== Proteins in urine of house mice from two subspecies, lab-bred and wild-derived ==

Urine was collected from adult male and female house mice by handling them until they urinated into a tube; no animals were killed. The mice were lab-bred Mus musculus musculus and M. m. domesticus from wild-derived strains, plus direct offspring of wild-caught M. m. musculus, all on the same diet. Mouse urine carries chemical signals, notably the major urinary proteins (MUPs), liver-made lipocalins that bind and slowly release volatile pheromones and that are more abundant in males.

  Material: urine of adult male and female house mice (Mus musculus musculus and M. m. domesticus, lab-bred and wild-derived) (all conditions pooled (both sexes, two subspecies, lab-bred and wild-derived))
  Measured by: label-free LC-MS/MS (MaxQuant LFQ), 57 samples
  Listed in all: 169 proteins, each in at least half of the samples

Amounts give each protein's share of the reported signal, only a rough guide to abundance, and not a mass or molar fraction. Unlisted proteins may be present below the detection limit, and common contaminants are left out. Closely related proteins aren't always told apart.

  mus_MUP1  720000 ppm
  mus_MUP10  100000 ppm
  mus_MUP3  38000 ppm
  Cfd, Complement factor D  28000 ppm
  Alb, Albumin  26000 ppm
  mus_MUP20/Darcin  21000 ppm
  Umod, Uromodulin  10000 ppm
  Ptma, Prothymosin alpha  8100 ppm, seen in 54 of 57
  mus_MUP17  6600 ppm
  Egf, Pro-epidermal growth factor  5600 ppm
  Klk1, Kallikrein-1  4700 ppm
  Napsa, Napsin-A  4000 ppm
  mus_MUP7  3700 ppm
  Amy2a5, Pancreatic alpha-amylase 2a5  2400 ppm
  Mep1a, Meprin A subunit alpha  2300 ppm
  mus_MUP21  1700 ppm, seen in 56 of 57
  Dnase1, Deoxyribonuclease-1  1600 ppm
  Ambp, Protein AMBP  1300 ppm
  Lrp2, Low-density lipoprotein receptor-related protein 2  1000 ppm
  Pzp, Pregnancy zone protein  910 ppm, seen in 54 of 57
  Serpina3k, Serine protease inhibitor A3K  700 ppm
  Ptgds, Prostaglandin-H2 D-isomerase  670 ppm
  Tf, Serotransferrin  650 ppm
  Cdh1, Cadherin-1  530 ppm
  Plau, Urokinase-type plasminogen activator  530 ppm
  Serpina1b, Alpha-1-antitrypsin 1-2  440 ppm
  Glycam1, Glycosylation-dependent cell adhesion molecule 1  440 ppm, seen in 50 of 57
  Ly6d, Lymphocyte antigen 6D  430 ppm, seen in 56 of 57
  mus_MUP5  340 ppm, seen in 54 of 57
  Igkc, Immunoglobulin kappa constant  320 ppm
  F2, Prothrombin  320 ppm, seen in 56 of 57
  Spp1, Osteopontin  310 ppm, seen in 55 of 57
  Cfb, Complement factor B  310 ppm
  Actg1, Actin, cytoplasmic 2  280 ppm
  Kap, Kidney androgen-regulated protein  270 ppm, seen in 51 of 57
  Fn1, Fibronectin  250 ppm, seen in 53 of 57
  Mep1b, Meprin A subunit beta  250 ppm, seen in 53 of 57
  Plg, Plasminogen  240 ppm, seen in 55 of 57
  Serpina1a, Alpha-1-antitrypsin 1-1  230 ppm
  Ctse, Cathepsin E  220 ppm
  Plcd1, 1-phosphatidylinositol 4,5-bisphosphate phosphodiesterase delta-1  200 ppm, seen in 49 of 57
  Ces1c, Carboxylesterase 1C  200 ppm
  Retnla, Resistin-like alpha  170 ppm, seen in 44 of 57
  Prss8, Prostasin  160 ppm, seen in 51 of 57
  Pigr, Polymeric immunoglobulin receptor  150 ppm
  Ear3, Eosinophil cationic-type ribonuclease 3  150 ppm, seen in 47 of 57
  Clu, Clusterin  150 ppm
  Lyve1, Lymphatic vessel endothelial hyaluronic acid receptor 1  150 ppm, seen in 55 of 57
  Ly6c1, Lymphocyte antigen 6C1  140 ppm, seen in 45 of 57
  Cst3, Cystatin-C  130 ppm, seen in 47 of 57
  Anpep, Aminopeptidase N  130 ppm, seen in 47 of 57
  Sod3, Extracellular superoxide dismutase [Cu-Zn]  120 ppm
  Kng1, Kininogen-1  110 ppm, seen in 49 of 57
  Ace, Angiotensin-converting enzyme  110 ppm, seen in 55 of 57
  Amy1, Alpha-amylase 1  100 ppm, seen in 47 of 57
  Cubn, Cubilin  97 ppm, seen in 46 of 57
  Ighg1, Ig gamma-1 chain C region secreted form  97 ppm
  Afm, Afamin  93 ppm, seen in 55 of 57
  Igfbp7, Insulin-like growth factor-binding protein 7  88 ppm, seen in 56 of 57
  Pcolce, Procollagen C-endopeptidase enhancer 1  88 ppm, seen in 51 of 57
  Vdac1, Non-selective voltage-gated ion channel VDAC1  88 ppm, seen in 53 of 57
  Sod1, Superoxide dismutase [Cu-Zn]  86 ppm, seen in 51 of 57
  P01878, Ig alpha chain C region  86 ppm, seen in 43 of 57
  Orm1, Alpha-1-acid glycoprotein 1  83 ppm, seen in 47 of 57
  Lgals3bp, Galectin-3-binding protein  80 ppm, seen in 46 of 57
  Sh3bgrl3, SH3 domain-binding glutamic acid-rich-like protein 3  79 ppm, seen in 47 of 57
  Dsp, Desmoplakin  70 ppm, seen in 49 of 57
  Hpx, Hemopexin  69 ppm, seen in 47 of 57
  Ctbs, Di-N-acetylchitobiase  68 ppm, seen in 49 of 57
  Uba52/Rps27a/Ubb/…, Ubiquitin-ribosomal protein eL40 fusion protein  67 ppm, seen in 49 of 57
  Cd44, CD44 antigen  64 ppm, seen in 50 of 57
  Enpp2, Autotaxin  61 ppm, seen in 49 of 57
  Vcam1, Vascular cell adhesion protein 1  55 ppm, seen in 48 of 57
  Gm2a, Ganglioside GM2 activator  52 ppm, seen in 56 of 57
  Psca, Prostate stem cell antigen  51 ppm, seen in 43 of 57
  Ctsb, Cathepsin B  50 ppm, seen in 47 of 57
  P01660, Ig kappa chain V-III region PC 3741/TEPC 111  46 ppm, seen in 43 of 57
  Efemp1, EGF-containing fibulin-like extracellular matrix protein 1  45 ppm, seen in 48 of 57
  Sectm1a, Secreted and transmembrane protein 1A  45 ppm, seen in 48 of 57
  Leg1, Protein LEG1 homolog  45 ppm, seen in 41 of 57
  Gapdh, Glyceraldehyde-3-phosphate dehydrogenase  40 ppm, seen in 39 of 57
  Gns, N-acetylglucosamine-6-sulfatase  40 ppm, seen in 52 of 57
  Psap, Prosaposin  39 ppm, seen in 52 of 57
  F11r, Junctional adhesion molecule A  39 ppm, seen in 43 of 57
  Ly86, Lymphocyte antigen 86  39 ppm, seen in 41 of 57
  Ifnar2, Interferon alpha/beta receptor 2  36 ppm, seen in 53 of 57
  Pdzk1, Na(+)/H(+) exchange regulatory cofactor NHE-RF3  35 ppm, seen in 44 of 57
  Dsc2, Desmocollin-2  35 ppm, seen in 42 of 57
  Eno1, Alpha-enolase  35 ppm, seen in 39 of 57
  Ggt1, Glutathione hydrolase 1 proenzyme  35 ppm, seen in 45 of 57
  mus_MUP14  34 ppm, seen in 46 of 57
  Serpina6, Corticosteroid-binding globulin  34 ppm, seen in 32 of 57
  Dpp7, Dipeptidyl peptidase 2  33 ppm, seen in 48 of 57
  Wfdc2, WAP four-disulfide core domain protein 2  31 ppm, seen in 38 of 57
  Gpx3, Glutathione peroxidase 3  30 ppm, seen in 36 of 57
  musM_OBP7*  30 ppm, seen in 40 of 57
  Ctsa, Lysosomal protective protein  30 ppm, seen in 49 of 57
  Serpina1d, Alpha-1-antitrypsin 1-4  29 ppm, seen in 37 of 57
  Jup, Junction plakoglobin  29 ppm, seen in 44 of 57
  musM_OBP5*  28 ppm, seen in 36 of 57
  Pi16, Peptidase inhibitor 16  28 ppm, seen in 35 of 57
  Cd300ld3, CMRF35-like molecule 3  28 ppm, seen in 42 of 57
  Hspa8, Heat shock cognate 71 kDa protein  27 ppm, seen in 44 of 57
  Nid1, Nidogen-1  27 ppm, seen in 46 of 57
  H2-Q10, H-2 class I histocompatibility antigen, Q10 alpha chain  26 ppm, seen in 46 of 57
  Vnn1, Pantetheinase  26 ppm, seen in 46 of 57
  Apod, Apolipoprotein D  26 ppm, seen in 38 of 57
  Lcn11, A2BHR2_MOUSE Lipocalin 11  25 ppm, seen in 34 of 57
  Eef1a1/Eef1a2, Elongation factor 1-alpha 1  25 ppm, seen in 36 of 57
  Spink1, Serine protease inhibitor Kazal-type 1  24 ppm, seen in 35 of 57
  Qsox1, Sulfhydryl oxidase 1  24 ppm, seen in 42 of 57
  Gc, Vitamin D-binding protein  23 ppm, seen in 33 of 57
  Apoh, Beta-2-glycoprotein 1  23 ppm, seen in 34 of 57
  Gsn, Gelsolin  22 ppm, seen in 42 of 57
  Cdhr5, Cadherin-related family member 5  22 ppm, seen in 36 of 57
  Gstm1, Glutathione S-transferase Mu 1  21 ppm, seen in 45 of 57
  Ighg2b, Immunoglobulin heavy constant gamma 2B  19 ppm, seen in 31 of 57
  Cdh11, Cadherin-11  19 ppm, seen in 32 of 57
  Ezr, Ezrin  19 ppm, seen in 36 of 57
  Cpq, Carboxypeptidase Q  19 ppm, seen in 31 of 57
  Nid2, Nidogen-2  18 ppm, seen in 38 of 57
  mus_MUP4  18 ppm, seen in 35 of 57
  Tuba1b/Tuba1c/Tuba1a/…, Tubulin alpha-1B chain  18 ppm, seen in 31 of 57
  Anxa2, Annexin A2  18 ppm, seen in 41 of 57
  Glb1, Beta-galactosidase  18 ppm, seen in 33 of 57
  Atox1, Copper transport protein ATOX1  17 ppm, seen in 38 of 57
  Hp, Haptoglobin  17 ppm, seen in 43 of 57
  Cp, Ceruloplasmin  17 ppm, seen in 40 of 57
  P01843, Ig lambda-1 chain C region  17 ppm, seen in 38 of 57
  Mxra8, Matrix remodeling-associated protein 8  16 ppm, seen in 37 of 57
  Npc2, NPC intracellular cholesterol transporter 2  16 ppm, seen in 36 of 57
  Atp1a1, Sodium/potassium-transporting ATPase subunit alpha-1  16 ppm, seen in 29 of 57
  Susd2, Sushi domain-containing protein 2  15 ppm, seen in 34 of 57
  Ppt2, Lysosomal thioesterase PPT2  15 ppm, seen in 38 of 57
  Col15a1, Collagen alpha-1(XV) chain  14 ppm, seen in 31 of 57
  Obp2a, Odorant-binding protein 2a  14 ppm, seen in 33 of 57
  Aqp1, Aquaporin-1  14 ppm, seen in 31 of 57
  Cdh13, Cadherin-13  14 ppm, seen in 46 of 57
  Atp5f1b, ATP synthase F(1) complex catalytic subunit beta, mitochondrial  13 ppm, seen in 33 of 57
  Atp5f1a, ATP synthase F(1) complex subunit alpha, mitochondrial  12 ppm, seen in 34 of 57
  Asah1, Acid ceramidase  12 ppm, seen in 32 of 57
  Mme, Neprilysin  12 ppm, seen in 29 of 57
  Hsp90ab1, Heat shock protein HSP 90-beta  11 ppm, seen in 30 of 57
  Axl, Tyrosine-protein kinase receptor UFO  11 ppm, seen in 37 of 57
  Tubb4b/Tubb4a, Tubulin beta-4B chain  11 ppm, seen in 33 of 57
  Apoe, Apolipoprotein E  9.9 ppm, seen in 35 of 57
  H4c1, Histone H4  9.8 ppm, seen in 35 of 57
  Aldob, Fructose-bisphosphate aldolase B  9.5 ppm, seen in 42 of 57
  Wfdc15b, WAP four-disulfide core domain protein 15B  9.1 ppm, seen in 31 of 57
  Slc3a1, Amino acid transporter heavy chain SLC3A1  9.1 ppm, seen in 29 of 57
  Hgfac, Hepatocyte growth factor activator serine protease  9 ppm, seen in 36 of 57
  Ctsd, Cathepsin D  8.9 ppm, seen in 35 of 57
  Phpt1, 14 kDa phosphohistidine phosphatase  8.7 ppm, seen in 33 of 57
  Glg1, Golgi apparatus protein 1  8.7 ppm, seen in 41 of 57
  Ywhaz, 14-3-3 protein zeta/delta  8.6 ppm, seen in 29 of 57
  Man2b2, Epididymis-specific alpha-mannosidase  8.4 ppm, seen in 30 of 57
  Hist1h2bp/H2bc12/H2bc4/…, Histone H2B type 1-P  8.2 ppm, seen in 30 of 57
  Ldhb, L-lactate dehydrogenase B chain  7.7 ppm, seen in 34 of 57
  Sbp, Prostatic spermine-binding protein  7.6 ppm, seen in 31 of 57
  Ctsl, Procathepsin L  7.4 ppm, seen in 33 of 57
  Nherf1, Na(+)/H(+) exchange regulatory cofactor NHE-RF1  7.3 ppm, seen in 35 of 57
  Siae, Sialate O-acetylesterase  7.1 ppm, seen in 38 of 57
  Mdh1, Malate dehydrogenase, cytoplasmic  6.9 ppm, seen in 30 of 57
  Hspa5, Endoplasmic reticulum chaperone BiP  6.3 ppm, seen in 33 of 57
  H2ac12/H2aj/H2ac20/…, Histone H2A type 1-H  6.1 ppm, seen in 29 of 57
  Ttr, Transthyretin  5 ppm, seen in 34 of 57
  Mbp, Myelin basic protein  3.5 ppm, seen in 33 of 57
  Ltf, Lactotransferrin  2 ppm, seen in 31 of 57
  Apoa1, Apolipoprotein A-I  0.29 ppm, seen in 30 of 57

Major urinary proteins dominate the list, led by MUP1, with darcin (MUP20), the male pheromone protein, also near the top. Kidney-derived proteins such as uromodulin, pro-EGF, kallikrein-1, meprin and kidney androgen-regulated protein sit alongside plasma proteins such as albumin and complement factor D. The MUP paralogs share many peptides, so the split of signal among individual MUPs is less certain than the total.